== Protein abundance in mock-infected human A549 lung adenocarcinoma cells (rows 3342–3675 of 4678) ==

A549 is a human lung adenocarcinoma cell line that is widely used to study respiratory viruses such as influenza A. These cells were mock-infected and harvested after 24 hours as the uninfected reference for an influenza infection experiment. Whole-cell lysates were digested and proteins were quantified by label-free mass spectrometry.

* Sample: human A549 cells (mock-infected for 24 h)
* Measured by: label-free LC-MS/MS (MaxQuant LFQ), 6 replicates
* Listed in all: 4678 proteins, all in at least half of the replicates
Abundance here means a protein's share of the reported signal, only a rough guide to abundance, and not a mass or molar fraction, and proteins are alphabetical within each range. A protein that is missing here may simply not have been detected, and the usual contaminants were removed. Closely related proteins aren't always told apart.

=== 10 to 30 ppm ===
symbol	protein id
AACS	Q86V21
AAGAB	Q6PD74
AARS2	Q5JTZ9
ABCG2	Q9UNQ0
ABT1	Q9ULW3
ABTB3	A6QL63
ACADS	P16219
ACTR5	Q9H9F9
ADAM9	Q13443
ADGRE5	P48960
ADO	Q96SZ5
ADPRS	Q9NX46
AFDN	P55196
AFF4	Q9UHB7
AGMAT	Q9BSE5
AGRN	O00468
AKAP17A	Q02040
AKAP9	Q99996
AKT1	P31749
ALG13	Q9NP73
ANKRD52	Q8NB46
ANXA8	P13928
APP	P05067
APPL2	Q8NEU8
ARAP1	Q96P48
ARF5	P84085
ARHGEF18	Q6ZSZ5
ARHGEF28	Q8N1W1
ARMCX3	Q9UH62
ASAP1	Q9ULH1
ASB9	Q96DX5
ASCC2	Q9H1I8
ASDURF	L0R819
ATP6V0C	P27449
ATXN3	P54252
AXL	P30530
B4GALT5	O43286
BAIAP2	Q9UQB8
BCAT1	P54687
BCS1L	Q9Y276
BET1	O15155
BPHL	Q86WA6
BRD3	Q15059
C11orf68	Q9H3H3
CA2	P00918
CA8	P35219
CALCOCO2	Q13137
CASP7	P55210
CCDC12	Q8WUD4
CCDC97	Q96F63
CD47	Q08722
CD99L2	Q8TCZ2
CDC20	Q12834
CDC40	O60508
CDCA8	Q53HL2
CHCHD1	Q96BP2
CHD8	Q9HCK8
CHM	P24386
CHUK	O15111
CKAP2	Q8WWK9
CLCC1	Q96S66
CLK1	P49759
CMIP	Q8IY22
CMTR2	Q8IYT2
CNPY3	Q9BT09
COA4	Q9NYJ1
COIL	P38432
COMMD8	Q9NX08
COMMD9	Q9P000
COQ5	Q5HYK3
CRLF3	Q8IUI8
CSGALNACT1	Q8TDX6
CTDP1	Q9Y5B0
CUTC	Q9NTM9
DBT	P11182
DCAF1	Q9Y4B6
DCAF7	P61962
DCTN6	O00399
DDAH2	O95865
DEGS1	O15121
DGUOK	Q16854
DNAJB6	O75190
DNAJC5	Q9H3Z4
DOCK1	Q14185
DR1	Q01658
DTX3L	Q8TDB6
ECD	O95905
EDC3	Q96F86
EHBP1L1	Q8N3D4
EHHADH	Q08426
ELOVL5	Q9NYP7
EMC3	Q9P0I2
EMC4	Q5J8M3
EP400	Q96L91
EPS15	P42566
EPS8	Q12929
ERBIN	Q96RT1
ERGIC2	Q96RQ1
ERI1	Q8IV48
EXOC3	O60645
EXOC6B	Q9Y2D4
FCHO2	Q0JRZ9
FDFT1	P37268
FILIP1	Q7Z7B0
FNBP1L	Q5T0N5
FNDC3B	Q53EP0
FOCAD	Q5VW36
FXN	Q16595
GALK2	Q01415
GALNT4	Q8N4A0
GCFC2	P16383
GGA3	Q9NZ52
GID8	Q9NWU2
GLE1	Q53GS7
GLTP	Q9NZD2
GMDS	O60547
GNAI2	P04899
GNG5	P63218
GNL1	P36915
GPN1	Q9HCN4
GPR107	Q5VW38
GSDMD	P57764
GSK3B	P49841
GTPBP1	O00178
GUK1	Q16774
GYS1	P13807
H2AC20/H2AC18	Q16777
HERC1	Q15751
HIKESHI	Q53FT3
HMG20A	Q9NP66
HPF1	Q9NWY4
HS2ST1	Q7LGA3
HSDL1	Q3SXM5
IKBKB	O14920
IMPA2	O14732
INIP	Q9NRY2
INTS1	Q8N201
INTS11	Q5TA45
INTS9	Q9NV88
ISYNA1	Q9NPH2
ITPRIP	Q8IWB1
KANK2	Q63ZY3
KHK	P50053
KIF1B	O60333
KIF22	Q14807
KIF3A	Q9Y496
KLHDC4	Q8TBB5
L3HYPDH	Q96EM0
LAGE3	Q14657
LANCL2	Q9NS86
LDAH	Q9H6V9
LENG8	Q96PV6
LGALS8	O00214
LIPA	P38571
LLGL2	Q6P1M3
LYN	P07948
LYRM4	Q9HD34
LZIC	Q8WZA0
M6PR	P20645
MAFK	O60675
MAIP1	Q8WWC4
MAP4K5	Q9Y4K4
MAPK9	P45984
MED16	Q9Y2X0
METTL26	Q96S19
METTL5	Q9NRN9
MGAT2	Q10469
MICOS10	Q5TGZ0
MIOS	Q9NXC5
MMAB	Q96EY8
MMUT	P22033
MOCS2	O96007
MPHOSPH6	Q99547
MRPL23	Q16540
MRPL34	Q9BQ48
MRPS12	O15235
MRPS24	Q96EL2
MTIF2	P46199
MUC5B	Q9HC84
MYD88	Q99836
MYLK	Q15746
MZT2B	Q6NZ67
NAA30	Q147X3
NARS2	Q96I59
NCAPG2	Q86XI2
NCBP2	P52298
NDUFB8	O95169
NEDD1	Q8NHV4
NEPRO	Q6NW34
NFKB1	P19838
NKAP	Q8N5F7
NOM1	Q5C9Z4
NSMCE1	Q8WV22
NSMCE4A	Q9NXX6
NUBPL	Q8TB37
NUDT2	P50583
NVL	O15381
OPTN	Q96CV9
ORC2	Q13416
OSBPL11	Q9BXB4
OSBPL3	Q9H4L5
OTULIN	Q96BN8
PANK4	Q9NVE7
PARP14	Q460N5
PARP2	Q9UGN5
PCF11	O94913
PCID2	Q5JVF3
PDIA5	Q14554
PDPR	Q8NCN5
PDZD8	Q8NEN9
PEX14	O75381
PEX3	P56589
PGGT1B	P53609
PLBD2	Q8NHP8
PNPLA6	Q8IY17
POLR3A	O14802
POLR3B	Q9NW08
POLR3C	Q9BUI4
PON3	Q15166
POP7	O75817
PPIL4	Q8WUA2
PPIP5K2	O43314
PPM1A	P35813
PPP1R18	Q6NYC8
PRKCI	P41743
PRKD2	Q9BZL6
PRR12	Q9ULL5
PSMB8	P28062
PSMG3	Q9BT73
QTRT1	Q9BXR0
RABEP1	Q15276
RABEP2	Q9H5N1
RABIF	P47224
RAP1GAP	P47736
RBBP9	O75884
RBM33	Q96EV2
RBM45	Q8IUH3
RELCH	Q9P260
RP2	O75695
RPIA	P49247
RPS6KB1	P23443
RRM2B	Q7LG56
RTL8C/RTL8B	A6ZKI3
RTN4RL2	Q86UN3
RWDD1	Q9H446
SCLY	Q96I15
SCO2	O43819
SDF2	Q99470
SFSWAP	Q12872
SHC1	P29353
SIRPA/SIRPB1	P78324
SLAIN2	Q9P270
SLC12A7	Q9Y666
SLC25A4	P12235
SLC26A2	P50443
SLC35B2	Q8TB61
SLX9	Q9NSI2
SMAD4	Q13485
SMARCAD1	Q9H4L7
SNF8	Q96H20
SNX4	O95219
SORBS3	O60504
SPAST	Q9UBP0
SPATA20	Q8TB22
SPC24	Q8NBT2
SPIN1	Q9Y657
SRGAP1	Q7Z6B7
SSH3	Q8TE77
STK3	Q13188
STX12	Q86Y82
STX7	O15400
STXBP4	Q6ZWJ1
SURF2	Q15527
TAF4	O00268
TAMM41	Q96BW9
TARS2	Q9BW92
TAX1BP1	Q86VP1
TBC1D13	Q9NVG8
TCP11L1	Q9NUJ3
TDRD7	Q8NHU6
TERF2	Q15554
THADA	Q6YHU6
THG1L	Q9NWX6
TIMM17A	Q99595
TIMM8A	O60220
TIMM8B	Q9Y5J9
TLN2	Q9Y4G6
TMEM11	P17152
TOM1	O60784
TOX4	O94842
TPPP3	Q9BW30
TPRKB	Q9Y3C4
TRADD	Q15628
TRAF2	Q12933
TRAPPC1	Q9Y5R8
TRAPPC11	Q7Z392
TRIM24	O15164
TRIM65	Q6PJ69
TRIO	O75962
TRIP6	Q15654
TSPO	P30536
TSSC4	Q9Y5U2
TUBGCP3	Q96CW5
TUT7	Q5VYS8
TYW1	Q9NV66
UBQLN2	Q9UHD9
UBXN7	O94888
UQCC2	Q9BRT2
USP11	P51784
USP36	Q9P275
USP48	Q86UV5
UXS1	Q8NBZ7
VAC14	Q08AM6
VARS2	Q5ST30
VEZF1	Q14119
VPS26B	Q4G0F5
VWA8	A3KMH1
WDR45B	Q5MNZ6
WWTR1	Q9GZV5
XIAP	P98170
YBEY	P58557
YES1	P07947
ZC3H13	Q5T200
ZC3HC1	Q86WB0
ZDHHC5	Q9C0B5
ZFP91	Q96JP5
ZFYVE16	Q7Z3T8
ZMAT2	Q96NC0
ZMYND8	Q9ULU4
ZNF185	O15231
ZNF830	Q96NB3
ZNFX1	Q9P2E3
ZNRF2	Q8NHG8
ZZEF1	O43149